**Saliva proteome of uninfected female Anopheles gambiae mosquitoes (human blood-fed controls)**

Female Anopheles gambiae served as uninfected controls in an experiment with the human malaria parasite Plasmodium falciparum, in which infection is delivered by membrane feeding on reconstituted human blood. Saliva was collected by forced salivation into buffer containing pilocarpine, a cholinergic drug that triggers secretion. Anopheline saliva contains proteins that interfere with host clotting, platelet aggregation and inflammation.

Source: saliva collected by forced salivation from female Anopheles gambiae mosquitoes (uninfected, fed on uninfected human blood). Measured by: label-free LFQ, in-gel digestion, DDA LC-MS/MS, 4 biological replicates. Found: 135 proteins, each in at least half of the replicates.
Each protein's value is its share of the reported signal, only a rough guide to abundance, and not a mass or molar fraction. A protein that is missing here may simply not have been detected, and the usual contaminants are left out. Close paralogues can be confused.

| Gene | Protein name | Amount (%) |
| --- | --- | --- |
| AGAP006421 | antigen 5 related protein 1 | 18 |
| AGAP000607 | salivary gland protein 1-like 3 | 14 |
| AgaP_AGAP011026 | Apyrase | 11 |
| AGAP009974 | Anopheline antiplatelet protein | 6.7 |
| D7r2 | Short form salivary protein D7R2 | 6 |
| AGAP001826 | lipophorin | 4.8 |
| SG1f | Saglin | 3.1 |
| D7r4 | Short form salivary protein D7R4 | 2.7 |
| D7L2 | Long form salivary protein D7L2 | 2.5 |
| AgaP_AGAP000150 | Salivary protein gSG6 | 2.2 |
| AGAP004977 | prophenoloxidase 6 | 1.9 |
| AgaP_AGAP001374 | Salivary protein TRIO | 1.8 |
| AGAP000548 | salivary gland protein 1-like 2 | 1.5 |
| D7r3 | Short form salivary protein D7R3 | 1.4 |
| D7L1 | Long form salivary protein D7L1 | 1.3 |
| AGAP009917 |  | 1.2 |
| AGAP000609 | salivary gland protein 1-like 5 | 1.1 |
| AGAP002465 | ferritin heavy chain | 0.95 |
| AGAP008216 | salivary gland protein 7 | 0.9 |
| MAL1 | Salivary alpha-glucosidase | 0.88 |
| AGAP006258 | prophenoloxidase 2 | 0.88 |
| AGAP009918 |  | 0.86 |
| AGAP008284 | D7 short form salivary protein | 0.83 |
| AGAP002464 | secreted ferritin G subunit | 0.75 |
| AGAP011971 | Ser/Thr protein phosphatase/nucleotidase | 0.66 |
| AGAP011789 | CLIP-domain serine protease | 0.53 |
| AGAP011369 | gelsolin | 0.53 |
| AGAP000612 | salivary gland protein 1 | 0.52 |
| AGAP006278 | unspecified product | 0.51 |
| AGAP000376 | Transferrin | 0.48 |
| AGAP000611 | salivary gland protein 1-like 4 | 0.47 |
| AGAP010968 | CLIP-domain serine protease | 0.47 |
| AGAP008060 | imaginal disc growth factor 2 | 0.4 |
| AGAP008364 | thioester-containing protein 15 | 0.38 |
| AGAP004455 | 3-glucan binding protein | 0.36 |
| Act5C | Actin-5C | 0.31 |
| AGAP000679 | Aminoacylase | 0.31 |
| AGAP003139 | serine protease inhibitor (serpin) 9 | 0.31 |
| AGAP010658 | unspecified product | 0.31 |
| CLIPB4 | CLIP domain-containing serine protease B4 | 0.28 |
| AGAP029820 | unspecified product | 0.25 |
| AGAP029195 | Heme peroxidase 12 | 0.22 |
| AGAP009751 | angiotensin-converting enzyme 2 | 0.22 |
| AGAP006275 | unspecified product | 0.21 |
| AGAP003095 | yellow protein | 0.2 |
| AGAP008061 | imaginal disc growth factor 4 | 0.2 |
| AGAP011788 | CLIP-domain serine protease | 0.17 |
| AGAP007347 | Lysozyme c-1 | 0.17 |
| AGAP007663 | unspecified product | 0.16 |
| AGAP001989 | unspecified product | 0.16 |
| SRPN2 | Serine protease inhibitor 2 | 0.14 |
| AGAP009623 | glyceraldehyde 3-phosphate dehydrogenase | 0.13 |
| AGAP007963 | Sarcoplasmic calcium-binding protein | 0.13 |
| AGAP011780 | CLIP-domain serine protease | 0.12 |
| AGAP009556 | unspecified product | 0.11 |
| AGAP012616 | prophenoloxidase 5 | 0.11 |
| AGAP011792 | CLIP-domain serine protease | 0.096 |
| AGAP029732 | unspecified product | 0.095 |
| AGAP009670 | serine protease inhibitor (serpin) 4 | 0.094 |
| AGAP001377 | serine protease inhibitor (serpin) 11 | 0.088 |
| AGAP002564 | fructose biphosphate aldolase | 0.087 |
| AGAP002032 | unspecified product | 0.085 |
| AGAP028157 | unspecified product | 0.083 |
| AGAP009217 | CLIP-domain serine protease | 0.078 |
| AGAP004975 | prophenoloxidase 3 | 0.075 |
| AGAP000278 | odorant-binding protein 9 | 0.068 |
| AGAP000162 | Cystathionine beta-synthase | 0.068 |
| AGAP029385 | unspecified product | 0.068 |
| AGAP004596 | pyruvate kinase | 0.065 |
| AGAP005822 | unspecified product | 0.06 |
| AGAP013260 | chitinase | 0.06 |
| AGAP002317 | amylase | 0.059 |
| AGAP009922 | salivary purine nucleosidase | 0.059 |
| AGAP008051 | sensory appendage protein 1 | 0.058 |
| AGAP007777 | unspecified product | 0.056 |
| AGAP004263 | takeout 1 | 0.052 |
| AGAP009502 | unspecified product | 0.051 |
| AGAP007737 | unspecified product | 0.051 |
| AGAP004334 | salivary gland protein 5 | 0.049 |
| AGAP011604 | unspecified product | 0.048 |
| AGAP010815 | Thioester-containing protein 1 | 0.044 |
| CLIPB8 | CLIP domain-containing serine protease B8 | 0.043 |
| AGAP006220 | aldehyde oxidase | 0.038 |
| AGAP005837 | carboxylesterase | 0.037 |
| AGAP028728 | CLIP-domain serine protease | 0.036 |
| AGAP006348 | leucine-rich immune protein (Long) | 0.036 |
| AGAP002414 | carboxypeptidase D | 0.035 |
| AGAP008369 | unspecified product | 0.034 |
| AGAP007827 | Enolase | 0.034 |
| AGAP002879 | cathepsin F | 0.032 |
| AGAP001884 | fumarate hydratase, class II | 0.032 |
| AGAP004775 | Xaa-Pro dipeptidase | 0.031 |
| AGAP011334 | Failed axon connections protein | 0.031 |
| AGAP004533 | cathepsin B | 0.03 |
| AGAP004855 | CLIP-domain serine protease | 0.03 |
| AGAP002925 | poly(U)-specific endoribonuclease | 0.028 |
| AGAP001662 | unspecified product | 0.026 |
| AGAP007643 | Tyrosine 3-monooxygenase/tryptophan 5-monooxygenase activation protein, beta polypeptide 2 | 0.026 |
| AGAP010415 | unspecified product | 0.025 |
| AGAP002076 | heat shock 70kDa protein 1/8 | 0.024 |
| AGAP012577 | unspecified product | 0.023 |
| AGAP002557 | glucose dehydrogenase (acceptor) | 0.022 |
| CLIPA28 | Inactive CLIP domain-containing serine protease A28 | 0.022 |
| AGAP006910 | serine protease inhibitor (serpin) 3 | 0.022 |
| AGAP007939 | starch phosphorylase | 0.022 |
| AGAP001501 | Regucalcin protein | 0.021 |
| AGAP010971 | tubulin alpha | 0.021 |
| AGAP007039 | leucine-rich immune protein (Long) | 0.02 |
| AGAP008054 | sensory appendage protein 3 | 0.02 |
| AGAP007454 | leucine-rich immune protein (Short) | 0.02 |
| AGAP003691 | unspecified product | 0.016 |
| AGAP009033 | heme peroxidase 2 | 0.016 |
| AGAP006419 | antigen 5 related protein 2 | 0.016 |
| AGAP009510 | malate dehydrogenase | 0.016 |
| AGAP003194 | serine protease inhibitor (serpin) 8 | 0.014 |
| AGAP007088 | peptidyl-prolyl cis-trans isomerase B (cyclophilin B) | 0.014 |
| AGAP001420 | 2,3-bisphosphoglycerate-dependent phosphoglycerate mutase | 0.013 |
| AGAP001630 | Triosephosphate isomerase | 0.013 |
| AGAP012167 | phosphoglucose isomerase (glucose-6-phosphate isomerase) | 0.012 |
| AGAP003960 | unspecified product | 0.012 |
| AGAP006371 | amyrel | 0.011 |
| AGAP011800 | Transaldolase | 0.011 |
| AGAP005693 | leucine-rich immune protein (Coil-less) | 0.011 |
| AGAP008807 | unspecified product | 0.0099 |
| AGAP011161 | transketolase | 0.0099 |
| AGAP002341 | unspecified product | 0.0097 |
| AGAP004904 | Catalase | 0.0086 |
| AGAP009176 | fatty acid synthase, animal type | 0.0082 |
| AGAP004981 | prophenoloxidase 4 | 0.007 |
| AGAP013400 | unspecified product | 0.006 |
| AGAP003277 | cathepsin D | 0.006 |
| AGAP008227 | trehalose 6-phosphate synthase/phosphatase | 0.0058 |
| AGAP008965 | maltase | 0.0053 |
| AGAP004324 | Protein yellow | 0.0033 |
| AGAP008000 | sepiapterin reductase | 0.003 |

Besides antigen 5 related protein 1 and apyrase, salivary gland protein 1-like 3, the anopheline antiplatelet protein AAPP and the D7 proteins rank near the top, all hallmark secreted salivary factors. Hemolymph-type proteins such as lipophorin and prophenoloxidase 6 are also detected, which may partly reflect hemolymph carried over during forced salivation. Values are each protein's percentage share of total iBAQ in the pooled saliva, not absolute amounts.